# Oryza sativa Os02g0198600 protein (Os02g0198600) [Q6H734]

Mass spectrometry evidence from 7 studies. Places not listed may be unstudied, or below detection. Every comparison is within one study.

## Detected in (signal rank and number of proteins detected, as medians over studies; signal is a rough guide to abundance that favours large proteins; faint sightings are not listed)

- leaf — rank 910 of 7700 (4 studies, 370 to 2900)
- cultured cells — rank 470 of 1900 (1 study)
- seed — rank 880 of 6000 (1 study)
- seedling — rank 760 of 4200 (1 study)
- shoot (Oryza sativa with Rhizoctonia solani) — rank 840 of 4300 (1 study)
- shoot — rank 890 of 4300 (1 study)

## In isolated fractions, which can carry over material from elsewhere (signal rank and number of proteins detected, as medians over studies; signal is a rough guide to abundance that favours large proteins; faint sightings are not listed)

- shoot, extracellular vesicles (Oryza sativa with Rhizoctonia solani) — rank 570 of 3300 (1 study)
- shoot, extracellular vesicles — rank 710 of 3900 (1 study)

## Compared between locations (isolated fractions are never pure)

- seed vs leaf — Oryza sativa — 2× lower (n=3)